Title: Mesocricetus auratus Erlin (Erlin2)

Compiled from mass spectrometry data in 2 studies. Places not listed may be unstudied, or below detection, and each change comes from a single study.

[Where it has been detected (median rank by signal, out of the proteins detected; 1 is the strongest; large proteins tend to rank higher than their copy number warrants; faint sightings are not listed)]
  BHK-21 cells | #1200 of 7000 (1 study)
  inferior colliculus | #1900 of 5000 (1 study)

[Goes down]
  4 °C cold exposure vs 37 °C [hamster BHK-21 fibroblast cells]: 1.3× (n=4)